**Pseudouridine synthase (SCO1768) in Streptomyces coelicolor [Q9S232]**

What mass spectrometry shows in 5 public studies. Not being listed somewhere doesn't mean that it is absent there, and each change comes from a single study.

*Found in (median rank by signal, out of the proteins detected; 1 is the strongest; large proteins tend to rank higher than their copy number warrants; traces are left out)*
cultured cells | rank 1100 of 1900 (4 studies, 560 to 1200)

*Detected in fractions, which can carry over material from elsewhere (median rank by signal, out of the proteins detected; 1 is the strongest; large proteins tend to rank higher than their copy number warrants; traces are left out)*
cultured cells, 70S ribosome fraction | rank 61 of 390 (1 study)

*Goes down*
70S ribosome fractions from Streptomyces coelicolor A3(2) wblC deletion mutant cells vs 70S ribosome fractions from wild-type Streptomyces coelicolor A3(2) cells; wblC deletion vs wild type, both treated with tetracycline: 2.3-fold (n=4)